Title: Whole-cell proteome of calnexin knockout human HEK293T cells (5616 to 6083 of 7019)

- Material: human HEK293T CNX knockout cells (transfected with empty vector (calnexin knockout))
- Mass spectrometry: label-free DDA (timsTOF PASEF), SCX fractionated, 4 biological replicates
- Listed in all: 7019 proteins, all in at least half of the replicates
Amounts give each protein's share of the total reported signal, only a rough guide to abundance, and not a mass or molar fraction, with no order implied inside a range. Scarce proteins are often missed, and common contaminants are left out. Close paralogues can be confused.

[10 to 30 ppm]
{"gene": "ABHD16A", "accession": "O95870"}
{"gene": "ABLIM1", "accession": "O14639"}
{"gene": "ABR", "accession": "Q12979"}
{"gene": "ACAD10", "accession": "Q6JQN1"}
{"gene": "ACOX3", "accession": "O15254"}
{"gene": "ADCK1", "accession": "Q86TW2"}
{"gene": "AFG1L", "accession": "Q8WV93"}
{"gene": "AGAP1", "accession": "Q9UPQ3"}
{"gene": "AGGF1", "accession": "Q8N302"}
{"gene": "AGO1", "accession": "Q9UL18"}
{"gene": "AGPAT4", "accession": "Q9NRZ5"}
{"gene": "ALG14", "accession": "Q96F25"}
{"gene": "ALKBH8", "accession": "Q96BT7"}
{"gene": "ALMS1", "accession": "Q8TCU4"}
{"gene": "AMD1", "accession": "P17707"}
{"gene": "AMDHD2", "accession": "Q9Y303"}
{"gene": "ANGEL2", "accession": "Q5VTE6"}
{"gene": "ANKRD26", "accession": "Q9UPS8"}
{"gene": "ANKRD39", "accession": "Q53RE8"}
{"gene": "AP1G2", "accession": "O75843"}
{"gene": "AP3M2", "accession": "P53677"}
{"gene": "APPBP2", "accession": "Q92624"}
{"gene": "ARB2A", "accession": "Q8WUF8"}
{"gene": "ARHGAP8", "accession": "P85298"}
{"gene": "ARHGEF12", "accession": "Q9NZN5"}
{"gene": "ARL13B", "accession": "Q3SXY8"}
{"gene": "ARPP19", "accession": "P56211"}
{"gene": "ASB3", "accession": "Q9Y575"}
{"gene": "ASL", "accession": "P04424"}
{"gene": "ASPM", "accession": "Q8IZT6"}
{"gene": "ATAD2", "accession": "Q6PL18"}
{"gene": "ATXN7L3", "accession": "Q14CW9"}
{"gene": "AZI2", "accession": "Q9H6S1"}
{"gene": "B3GALT6", "accession": "Q96L58"}
{"gene": "B9D1", "accession": "Q9UPM9"}
{"gene": "BCL2L12", "accession": "Q9HB09"}
{"gene": "BECN1", "accession": "Q14457"}
{"gene": "BLTP2", "accession": "Q14667"}
{"gene": "BLTP3A", "accession": "Q6BDS2"}
{"gene": "BMP2K", "accession": "Q9NSY1"}
{"gene": "BNIP2", "accession": "Q12982"}
{"gene": "BORA", "accession": "Q6PGQ7"}
{"gene": "C16orf87", "accession": "Q6PH81"}
{"gene": "C1GALT1C1", "accession": "Q96EU7"}
{"gene": "CCDC138", "accession": "Q96M89"}
{"gene": "CCDC167", "accession": "Q9P0B6"}
{"gene": "CCNT2", "accession": "O60583"}
{"gene": "CDAN1", "accession": "Q8IWY9"}
{"gene": "CDC25C", "accession": "P30307"}
{"gene": "CDC26", "accession": "Q8NHZ8"}
{"gene": "CEP164", "accession": "Q9UPV0"}
{"gene": "CES3", "accession": "Q6UWW8"}
{"gene": "CHCHD7", "accession": "Q9BUK0"}
{"gene": "CLCN5", "accession": "P51795"}
{"gene": "CLUAP1", "accession": "Q96AJ1"}
{"gene": "CNRIP1", "accession": "Q96F85"}
{"gene": "COBLL1", "accession": "Q53SF7"}
{"gene": "CSNK1D", "accession": "P48730"}
{"gene": "CTIF", "accession": "O43310"}
{"gene": "CUEDC2", "accession": "Q9H467"}
{"gene": "DAPK3", "accession": "O43293"}
{"gene": "DAZAP2", "accession": "Q15038"}
{"gene": "DCAF11", "accession": "Q8TEB1"}
{"gene": "DCAF12", "accession": "Q5T6F0"}
{"gene": "DCAF13", "accession": "Q9NV06"}
{"gene": "DCAF5", "accession": "Q96JK2"}
{"gene": "DDB2", "accession": "Q92466"}
{"gene": "DERPC", "accession": "P0CG12"}
{"gene": "DET1", "accession": "Q7L5Y6"}
{"gene": "DGKA", "accession": "P23743"}
{"gene": "DHDDS", "accession": "Q86SQ9"}
{"gene": "DHRS2", "accession": "Q13268"}
{"gene": "DHX35", "accession": "Q9H5Z1"}
{"gene": "DNAJC1", "accession": "Q96KC8"}
{"gene": "DNAJC6", "accession": "O75061"}
{"gene": "DNMBP", "accession": "Q6XZF7"}
{"gene": "DONSON", "accession": "Q9NYP3"}
{"gene": "DTWD2", "accession": "Q8NBA8"}
{"gene": "DVL3", "accession": "Q92997"}
{"gene": "E2F5", "accession": "Q15329"}
{"gene": "EEF1AKMT1", "accession": "Q8WVE0"}
{"gene": "EEPD1", "accession": "Q7L9B9"}
{"gene": "EFNB2", "accession": "P52799"}
{"gene": "EGFR", "accession": "P00533"}
{"gene": "EIF2AK1", "accession": "Q9BQI3"}
{"gene": "EMC6", "accession": "Q9BV81"}
{"gene": "EPB41L1", "accession": "Q9H4G0"}
{"gene": "EPC2", "accession": "Q52LR7"}
{"gene": "ERCC8", "accession": "Q13216"}
{"gene": "ERF", "accession": "P50548"}
{"gene": "EXT2", "accession": "Q93063"}
{"gene": "FAM200C", "accession": "Q8IZ13"}
{"gene": "FAM241A", "accession": "Q8N8J7"}
{"gene": "FAM241B", "accession": "Q96D05"}
{"gene": "FAM89A", "accession": "Q96GI7"}
{"gene": "FAM98C", "accession": "Q17RN3"}
{"gene": "FBXL3", "accession": "Q9UKT7"}
{"gene": "FBXO38", "accession": "Q6PIJ6"}
{"gene": "FEM1A", "accession": "Q9BSK4"}
{"gene": "FIG4", "accession": "Q92562"}
{"gene": "FKBPL", "accession": "Q9UIM3"}
{"gene": "FMNL3", "accession": "Q8IVF7"}
{"gene": "FOXD3", "accession": "Q9UJU5"}
{"gene": "FOXF2/FOXF1", "accession": "Q12947"}
{"gene": "FOXP4", "accession": "Q8IVH2"}
{"gene": "FUNDC2", "accession": "Q9BWH2"}
{"gene": "GAB1", "accession": "Q13480"}
{"gene": "GALK2", "accession": "Q01415"}
{"gene": "GALNS", "accession": "P34059"}
{"gene": "GATAD1", "accession": "Q8WUU5"}
{"gene": "GDAP1", "accession": "Q8TB36"}
{"gene": "GEMIN8", "accession": "Q9NWZ8"}
{"gene": "GEN1", "accession": "Q17RS7"}
{"gene": "GGCX", "accession": "P38435"}
{"gene": "GGT7", "accession": "Q9UJ14"}
{"gene": "GJA1", "accession": "P17302"}
{"gene": "GLCCI1", "accession": "Q86VQ1"}
{"gene": "GLT8D1", "accession": "Q68CQ7"}
{"gene": "GNPDA2", "accession": "Q8TDQ7"}
{"gene": "GPAT3", "accession": "Q53EU6"}
{"gene": "GPRIN1", "accession": "Q7Z2K8"}
{"gene": "GPSM2", "accession": "P81274"}
{"gene": "GREB1L", "accession": "Q9C091"}
{"gene": "GXYLT1", "accession": "Q4G148"}
{"gene": "HOOK2", "accession": "Q96ED9"}
{"gene": "HOXD13", "accession": "P35453"}
{"gene": "HSDL1", "accession": "Q3SXM5"}
{"gene": "HTATIP2", "accession": "Q9BUP3"}
{"gene": "INIP", "accession": "Q9NRY2"}
{"gene": "INO80", "accession": "Q9ULG1"}
{"gene": "INO80E", "accession": "Q8NBZ0"}
{"gene": "INPP5K", "accession": "Q9BT40"}
{"gene": "INTS6L", "accession": "Q5JSJ4"}
{"gene": "IRAK4", "accession": "Q9NWZ3"}
{"gene": "IRS2", "accession": "Q9Y4H2"}
{"gene": "ITGA6", "accession": "P23229"}
{"gene": "ITPR2", "accession": "Q14571"}
{"gene": "ITPR3", "accession": "Q14573"}
{"gene": "ITPRID2", "accession": "P28290"}
{"gene": "ITPRIPL1", "accession": "Q6GPH6"}
{"gene": "JADE3", "accession": "Q92613"}
{"gene": "JAK1", "accession": "P23458"}
{"gene": "KANSL2", "accession": "Q9H9L4"}
{"gene": "KAT5", "accession": "Q92993"}
{"gene": "KAT6A", "accession": "Q92794"}
{"gene": "KBTBD11", "accession": "O94819"}
{"gene": "KBTBD4", "accession": "Q9NVX7"}
{"gene": "KBTBD6", "accession": "Q86V97"}
{"gene": "KBTBD8", "accession": "Q8NFY9"}
{"gene": "KHNYN", "accession": "O15037"}
{"gene": "KIF18A", "accession": "Q8NI77"}
{"gene": "KIF18B", "accession": "Q86Y91"}
{"gene": "KLHDC2", "accession": "Q9Y2U9"}
{"gene": "KLHL18", "accession": "O94889"}
{"gene": "KLHL22", "accession": "Q53GT1"}
{"gene": "KLHL26", "accession": "Q53HC5"}
{"gene": "KYAT1", "accession": "Q16773"}
{"gene": "LDAH", "accession": "Q9H6V9"}
{"gene": "LDLRAP1", "accession": "Q5SW96"}
{"gene": "LHPP", "accession": "Q9H008"}
{"gene": "LIPT2", "accession": "A6NK58"}
{"gene": "LIX1L", "accession": "Q8IVB5"}
{"gene": "LMCD1", "accession": "Q9NZU5"}
{"gene": "LNX2", "accession": "Q8N448"}
{"gene": "LRCH1", "accession": "Q9Y2L9"}
{"gene": "LRIF1", "accession": "Q5T3J3"}
{"gene": "LRRC8C", "accession": "Q8TDW0"}
{"gene": "LRRC8E", "accession": "Q6NSJ5"}
{"gene": "LTO1", "accession": "Q8WV07"}
{"gene": "LYRM4", "accession": "Q9HD34"}
{"gene": "MACO1", "accession": "Q8N5G2"}
{"gene": "MAP4K3", "accession": "Q8IVH8"}
{"gene": "MAPDA", "accession": "Q6DHV7"}
{"gene": "MAPKAP1", "accession": "Q9BPZ7"}
{"gene": "MBOAT2", "accession": "Q6ZWT7"}
{"gene": "MCM9", "accession": "Q9NXL9"}
{"gene": "MCRIP2", "accession": "Q9BUT9"}
{"gene": "MED10", "accession": "Q9BTT4"}
{"gene": "MED26", "accession": "O95402"}
{"gene": "MED7", "accession": "O43513"}
{"gene": "METAP1D", "accession": "Q6UB28"}
{"gene": "METTL17", "accession": "Q9H7H0"}
{"gene": "METTL18", "accession": "O95568"}
{"gene": "METTL21A", "accession": "Q8WXB1"}
{"gene": "MFSD10", "accession": "Q14728"}
{"gene": "MIDEAS", "accession": "Q6PJG2"}
{"gene": "MIEF1", "accession": "Q9NQG6"}
{"gene": "MIER3", "accession": "Q7Z3K6"}
{"gene": "MLLT3", "accession": "P42568"}
{"gene": "MOB3A", "accession": "Q96BX8"}
{"gene": "MRM1", "accession": "Q6IN84"}
{"gene": "MRPS24", "accession": "Q96EL2"}
{"gene": "MTG2", "accession": "Q9H4K7"}
{"gene": "MYO9A", "accession": "B2RTY4"}
{"gene": "MZT2B", "accession": "Q6NZ67"}
{"gene": "NAA80", "accession": "Q93015"}
{"gene": "NADSYN1", "accession": "Q6IA69"}
{"gene": "NAT1", "accession": "P18440"}
{"gene": "NCOA2", "accession": "Q15596"}
{"gene": "NDE1", "accession": "Q9NXR1"}
{"gene": "NDUFAF5", "accession": "Q5TEU4"}
{"gene": "NEDD4", "accession": "P46934"}
{"gene": "NEK6", "accession": "Q9HC98"}
{"gene": "NES", "accession": "P48681"}
{"gene": "NFKB2", "accession": "Q00653"}
{"gene": "NFKBIL1", "accession": "Q9UBC1"}
{"gene": "NGEF", "accession": "Q8N5V2"}
{"gene": "NHSL3", "accession": "Q9P206"}
{"gene": "NME6", "accession": "O75414"}
{"gene": "NMNAT1", "accession": "Q9HAN9"}
{"gene": "NOVA2", "accession": "Q9UNW9"}
{"gene": "NQO1", "accession": "P15559"}
{"gene": "NSD1", "accession": "Q96L73"}
{"gene": "NSUN6", "accession": "Q8TEA1"}
{"gene": "NUS1", "accession": "Q96E22"}
{"gene": "OSGEPL1", "accession": "Q9H4B0"}
{"gene": "PAAT", "accession": "Q9H8K7"}
{"gene": "PAG1", "accession": "Q9NWQ8"}
{"gene": "PALD1", "accession": "Q9ULE6"}
{"gene": "PAX6", "accession": "P26367"}
{"gene": "PCDH7", "accession": "O60245"}
{"gene": "PCDH9", "accession": "Q9HC56"}
{"gene": "PCGF3", "accession": "Q3KNV8"}
{"gene": "PDE8A", "accession": "O60658"}
{"gene": "PDK1", "accession": "Q15118"}
{"gene": "PDP2", "accession": "Q9P2J9"}
{"gene": "PDZD8", "accession": "Q8NEN9"}
{"gene": "PECR", "accession": "Q9BY49"}
{"gene": "PEX10", "accession": "O60683"}
{"gene": "PEX11B", "accession": "O96011"}
{"gene": "PHLDB2", "accession": "Q86SQ0"}
{"gene": "PHLPP1", "accession": "O60346"}
{"gene": "PHRF1", "accession": "Q9P1Y6"}
{"gene": "PICK1", "accession": "Q9NRD5"}
{"gene": "PIGO", "accession": "Q8TEQ8"}
{"gene": "PIK3CB", "accession": "P42338"}
{"gene": "PIP5K1C", "accession": "O60331"}
{"gene": "PJA1", "accession": "Q8NG27"}
{"gene": "PKMYT1", "accession": "Q99640"}
{"gene": "PLCL2", "accession": "Q9UPR0"}
{"gene": "PLEKHA3", "accession": "Q9HB20"}
{"gene": "PLEKHG3", "accession": "A1L390"}
{"gene": "PLEKHH3", "accession": "Q7Z736"}
{"gene": "PNMA8A", "accession": "Q86V59"}
{"gene": "POLG2", "accession": "Q9UHN1"}
{"gene": "POLR2M", "accession": "P0CAP2"}
{"gene": "POM121", "accession": "Q96HA1"}
{"gene": "PPP1R35", "accession": "Q8TAP8"}
{"gene": "PPP1R9B", "accession": "Q96SB3"}
{"gene": "PPP2R2D", "accession": "Q66LE6"}
{"gene": "PRDM10", "accession": "Q9NQV6"}
{"gene": "PRKAG2", "accession": "Q9UGJ0"}
{"gene": "PRKD1", "accession": "Q15139"}
{"gene": "PRPF18", "accession": "Q99633"}
{"gene": "PRXL2B", "accession": "Q8TBF2"}
{"gene": "PTPN9", "accession": "P43378"}
{"gene": "PTPRG", "accession": "P23470"}
{"gene": "PTRH1", "accession": "Q86Y79"}
{"gene": "PUS10", "accession": "Q3MIT2"}
{"gene": "R3HDM1", "accession": "Q15032"}
{"gene": "RAB12", "accession": "Q6IQ22"}
{"gene": "RAB31", "accession": "Q13636"}
{"gene": "RALBP1", "accession": "Q15311"}
{"gene": "RALGAPA2", "accession": "Q2PPJ7"}
{"gene": "RAMAC", "accession": "Q9BTL3"}
{"gene": "RBM41", "accession": "Q96IZ5"}
{"gene": "RBM48", "accession": "Q5RL73"}
{"gene": "RC3H2", "accession": "Q9HBD1"}
{"gene": "RCL1", "accession": "Q9Y2P8"}
{"gene": "RECQL4", "accession": "O94761"}
{"gene": "RFT1", "accession": "Q96AA3"}
{"gene": "RFWD3", "accession": "Q6PCD5"}
{"gene": "RFX5", "accession": "P48382"}
{"gene": "RNPC3", "accession": "Q96LT9"}
{"gene": "RPF1", "accession": "Q9H9Y2"}
{"gene": "RPL7L1", "accession": "Q6DKI1"}
{"gene": "RPP21", "accession": "Q9H633"}
{"gene": "RRN3", "accession": "Q9NYV6"}
{"gene": "RSF1", "accession": "Q96T23"}
{"gene": "RTEL1", "accession": "Q9NZ71"}
{"gene": "SAPCD2", "accession": "Q86UD0"}
{"gene": "SAV1", "accession": "Q9H4B6"}
{"gene": "SBF2", "accession": "Q86WG5"}
{"gene": "SCAI", "accession": "Q8N9R8"}
{"gene": "SCAND1", "accession": "P57086"}
{"gene": "SCAP", "accession": "Q12770"}
{"gene": "SCYL3", "accession": "Q8IZE3"}
{"gene": "SELENBP1", "accession": "Q13228"}
{"gene": "SELENOS", "accession": "Q9BQE4"}
{"gene": "SENP2", "accession": "Q9HC62"}
{"gene": "SENP6", "accession": "Q9GZR1"}
{"gene": "SETX", "accession": "Q7Z333"}
{"gene": "SFR1", "accession": "Q86XK3"}
{"gene": "SFT2D3", "accession": "Q587I9"}
{"gene": "SGK3", "accession": "Q96BR1"}
{"gene": "SH3GL3", "accession": "Q99963"}
{"gene": "SHB", "accession": "Q15464"}
{"gene": "SHROOM1", "accession": "Q2M3G4"}
{"gene": "SIMC1", "accession": "Q8NDZ2"}
{"gene": "SIPA1L1", "accession": "O43166"}
{"gene": "SIX4", "accession": "Q9UIU6"}
{"gene": "SKA2", "accession": "Q8WVK7"}
{"gene": "SLC25A14", "accession": "O95258"}
{"gene": "SLC25A30", "accession": "Q5SVS4"}
{"gene": "SLC30A1", "accession": "Q9Y6M5"}
{"gene": "SLC37A4", "accession": "O43826"}
{"gene": "SLC9A1", "accession": "P19634"}
{"gene": "SMG7", "accession": "Q92540"}
{"gene": "SMPDL3B", "accession": "Q92485"}
{"gene": "SMYD4", "accession": "Q8IYR2"}
{"gene": "SNAPC4", "accession": "Q5SXM2"}
{"gene": "SNRNP35", "accession": "Q16560"}
{"gene": "SNTA1", "accession": "Q13424"}
{"gene": "SNX15", "accession": "Q9NRS6"}
{"gene": "SRFBP1", "accession": "Q8NEF9"}
{"gene": "SRSF12", "accession": "Q8WXF0"}
{"gene": "STARD3NL", "accession": "O95772"}
{"gene": "STK17B", "accession": "O94768"}
{"gene": "STOML1", "accession": "Q9UBI4"}
{"gene": "STX17", "accession": "P56962"}
{"gene": "SUGCT", "accession": "Q9HAC7"}
{"gene": "SYVN1", "accession": "Q86TM6"}
{"gene": "TACC1", "accession": "O75410"}
{"gene": "TAF1C", "accession": "Q15572"}
{"gene": "TAF5", "accession": "Q15542"}
{"gene": "TANC2", "accession": "Q9HCD6"}
{"gene": "TAOK2", "accession": "Q9UL54"}
{"gene": "TAX1BP1", "accession": "Q86VP1"}
{"gene": "TDRD3", "accession": "Q9H7E2"}
{"gene": "TENM3", "accession": "Q9P273"}
{"gene": "THAP4", "accession": "Q8WY91"}
{"gene": "TIMM10B", "accession": "Q9Y5J6"}
{"gene": "TIMM8B", "accession": "Q9Y5J9"}
{"gene": "TM9SF1", "accession": "O15321"}
{"gene": "TMEM106B", "accession": "Q9NUM4"}
{"gene": "TMEM160", "accession": "Q9NX00"}
{"gene": "TMX4", "accession": "Q9H1E5"}
{"gene": "TNFRSF10B", "accession": "O14763"}
{"gene": "TNKS", "accession": "O95271"}
{"gene": "TNRC6A", "accession": "Q8NDV7"}
{"gene": "TOR2A", "accession": "Q5JU69"}
{"gene": "TRAF3IP1", "accession": "Q8TDR0"}
{"gene": "TRAPPC9", "accession": "Q96Q05"}
{"gene": "TRDMT1", "accession": "O14717"}
{"gene": "TRIM32", "accession": "Q13049"}
{"gene": "TRIM37", "accession": "O94972"}
{"gene": "TRIM9", "accession": "Q9C026"}
{"gene": "TRIT1", "accession": "Q9H3H1"}
{"gene": "TRMT2B", "accession": "Q96GJ1"}
{"gene": "TRPT1", "accession": "Q86TN4"}
{"gene": "TTC12", "accession": "Q9H892"}
{"gene": "TTC8", "accession": "Q8TAM2"}
{"gene": "TVP23B/TVP23C", "accession": "Q9NYZ1"}
{"gene": "TXNDC16", "accession": "Q9P2K2"}
{"gene": "UBE2J1", "accession": "Q9Y385"}
{"gene": "UHRF2", "accession": "Q96PU4"}
{"gene": "UPP1", "accession": "Q16831"}
{"gene": "USE1", "accession": "Q9NZ43"}
{"gene": "UVRAG", "accession": "Q9P2Y5"}
{"gene": "VANGL1", "accession": "Q8TAA9"}
{"gene": "VEZF1", "accession": "Q14119"}
{"gene": "VPS13A", "accession": "Q96RL7"}
{"gene": "VPS37A", "accession": "Q8NEZ2"}
{"gene": "VRK3", "accession": "Q8IV63"}
{"gene": "WDR19", "accession": "Q8NEZ3"}
{"gene": "WDR24", "accession": "Q96S15"}
{"gene": "WDR76", "accession": "Q9H967"}
{"gene": "WIPF1", "accession": "O43516"}
{"gene": "WWP2", "accession": "O00308"}
{"gene": "YAE1", "accession": "Q9NRH1"}
{"gene": "YDJC", "accession": "A8MPS7"}
{"gene": "ZBTB39", "accession": "O15060"}
{"gene": "ZBTB40", "accession": "Q9NUA8"}
{"gene": "ZBTB7A", "accession": "O95365"}
{"gene": "ZCCHC17", "accession": "Q9NP64"}
{"gene": "ZDHHC5", "accession": "Q9C0B5"}
{"gene": "ZDHHC6", "accession": "Q9H6R6"}
{"gene": "ZEB2", "accession": "O60315"}
{"gene": "ZER1", "accession": "Q7Z7L7"}
{"gene": "ZFYVE19", "accession": "Q96K21"}
{"gene": "ZHX1", "accession": "Q9UKY1"}
{"gene": "ZHX3", "accession": "Q9H4I2"}
{"gene": "ZMAT5", "accession": "Q9UDW3"}
{"gene": "ZMIZ2", "accession": "Q8NF64"}
{"gene": "ZMYM2", "accession": "Q9UBW7"}
{"gene": "ZNF121", "accession": "P58317"}
{"gene": "ZNF142", "accession": "P52746"}
{"gene": "ZNF148", "accession": "Q9UQR1"}
{"gene": "ZRSR2P1/ZRSR2", "accession": "Q15695"}

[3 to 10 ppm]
{"gene name": "ABAT", "protein id": "P80404"}
{"gene name": "AEBP2", "protein id": "Q6ZN18"}
{"gene name": "AKT3", "protein id": "Q9Y243"}
{"gene name": "ANKIB1", "protein id": "Q9P2G1"}
{"gene name": "ANKMY2", "protein id": "Q8IV38"}
{"gene name": "ANKRD11", "protein id": "Q6UB99"}
{"gene name": "ANKRD46", "protein id": "Q86W74"}
{"gene name": "AP5Z1", "protein id": "O43299"}
{"gene name": "ARHGAP12", "protein id": "Q8IWW6"}
{"gene name": "BCL7C", "protein id": "Q8WUZ0"}
{"gene name": "BLZF1", "protein id": "Q9H2G9"}
{"gene name": "BRCA2", "protein id": "P51587"}
{"gene name": "C15orf39", "protein id": "Q6ZRI6"}
{"gene name": "CAMKK1", "protein id": "Q8N5S9"}
{"gene name": "CARMIL1", "protein id": "Q5VZK9"}
{"gene name": "CBR4", "protein id": "Q8N4T8"}
{"gene name": "CCDC186", "protein id": "Q7Z3E2"}
{"gene name": "CDCA7", "protein id": "Q9BWT1"}
{"gene name": "CNNM2", "protein id": "Q9H8M5"}
{"gene name": "DCBLD1", "protein id": "Q8N8Z6"}
{"gene name": "DCLK1", "protein id": "O15075"}
{"gene name": "DCP2", "protein id": "Q8IU60"}
{"gene name": "EPHA4", "protein id": "P54764"}
{"gene name": "ERG28", "protein id": "Q9UKR5"}
{"gene name": "EXT1", "protein id": "Q16394"}
{"gene name": "FAM117B", "protein id": "Q6P1L5"}
{"gene name": "FARP1", "protein id": "Q9Y4F1"}
{"gene name": "FASTKD3", "protein id": "Q14CZ7"}
{"gene name": "FBXL8", "protein id": "Q96CD0"}
{"gene name": "FBXO28", "protein id": "Q9NVF7"}
{"gene name": "FBXO3", "protein id": "Q9UK99"}
{"gene name": "FEZ2", "protein id": "Q9UHY8"}
{"gene name": "GNAZ", "protein id": "P19086"}
{"gene name": "GSDME", "protein id": "O60443"}
{"gene name": "IFT140", "protein id": "Q96RY7"}
{"gene name": "ISG20L2", "protein id": "Q9H9L3"}
{"gene name": "KDM2B", "protein id": "Q8NHM5"}
{"gene name": "MAN2C1", "protein id": "Q9NTJ4"}
{"gene name": "MAP7D2", "protein id": "Q96T17"}
{"gene name": "MCRS1", "protein id": "Q96EZ8"}
{"gene name": "MID2", "protein id": "Q9UJV3"}
{"gene name": "MRS2", "protein id": "Q9HD23"}
{"gene name": "NEIL2", "protein id": "Q969S2"}
{"gene name": "NFAT5", "protein id": "O94916"}
{"gene name": "NFKBIB", "protein id": "Q15653"}
{"gene name": "NKIRAS1", "protein id": "Q9NYS0"}
{"gene name": "NKTR", "protein id": "P30414"}
{"gene name": "NLRX1", "protein id": "Q86UT6"}
{"gene name": "NSMAF", "protein id": "Q92636"}
{"gene name": "PBXIP1", "protein id": "Q96AQ6"}
{"gene name": "PHF21A", "protein id": "Q96BD5"}
{"gene name": "PIK3R2", "protein id": "O00459"}
{"gene name": "PIP4P1", "protein id": "Q86T03"}
{"gene name": "PLPP6", "protein id": "Q8IY26"}
{"gene name": "POT1", "protein id": "Q9NUX5"}
{"gene name": "PPCS", "protein id": "Q9HAB8"}
{"gene name": "PTPRA", "protein id": "P18433"}
{"gene name": "RECQL5", "protein id": "O94762"}
{"gene name": "REXO1", "protein id": "Q8N1G1"}
{"gene name": "RICTOR", "protein id": "Q6R327"}
{"gene name": "RPS6KA4", "protein id": "O75676"}
{"gene name": "SCLT1", "protein id": "Q96NL6"}
{"gene name": "SLC20A2", "protein id": "Q08357"}
{"gene name": "SPATA2", "protein id": "Q9UM82"}
{"gene name": "STAT6", "protein id": "P42226"}
{"gene name": "STK11", "protein id": "Q15831"}
{"gene name": "SUMF1", "protein id": "Q8NBK3"}
{"gene name": "TAB3", "protein id": "Q8N5C8"}
{"gene name": "TBCK", "protein id": "Q8TEA7"}
{"gene name": "TBX3", "protein id": "O15119"}
{"gene name": "TJAP1", "protein id": "Q5JTD0"}
{"gene name": "TNRC18", "protein id": "O15417"}
{"gene name": "TNRC6C", "protein id": "Q9HCJ0"}
{"gene name": "TOR1B", "protein id": "O14657"}
{"gene name": "TPD52L1", "protein id": "Q16890"}
{"gene name": "UBE2Q2", "protein id": "Q8WVN8"}
{"gene name": "UBE3B", "protein id": "Q7Z3V4"}
{"gene name": "UNC13B", "protein id": "O14795"}
{"gene name": "ZNF398", "protein id": "Q8TD17"}